== Ssh2, protein-serine/threonine phosphatase, Rattus norvegicus ==

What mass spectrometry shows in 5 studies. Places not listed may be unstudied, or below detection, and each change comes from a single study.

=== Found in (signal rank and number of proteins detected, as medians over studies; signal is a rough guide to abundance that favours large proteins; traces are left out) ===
spermatocytes: rank 480 of 4300 (1 study)
spermatids: rank 530 of 4200 (1 study)
skeletal muscle: rank 1700 of 3400 (1 study)
Sertoli cells: rank 2300 of 4400 (1 study)
NR8383 cells: rank 2700 of 6000 (1 study)
testis: rank 3200 of 5600 (1 study)
spinal cord: rank 3600 of 7100 (1 study)
INS-1E cells: rank 6400 of 10000 (1 study)

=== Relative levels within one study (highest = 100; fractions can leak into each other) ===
skeletal muscle 100, testis 21, lung 12

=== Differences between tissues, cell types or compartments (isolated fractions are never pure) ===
Rattus norvegicus INS-1E cells; cytoplasm vs total lysate: 2.4-fold higher (n=3)